PE 20:5_22:6

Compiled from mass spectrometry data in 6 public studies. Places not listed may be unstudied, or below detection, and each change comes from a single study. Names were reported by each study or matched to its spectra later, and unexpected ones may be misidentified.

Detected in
* skeletal muscle (Danio rerio) [1 study]
* skeletal muscle (Mus musculus) [1 study]
* liver (Mus musculus) [1 study]
* heart (Mus musculus) [1 study]
* optic tectum (Xenopus laevis) [1 study]

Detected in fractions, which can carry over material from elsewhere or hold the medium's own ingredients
* skeletal muscle, mitochondria (Mus musculus) [1 study]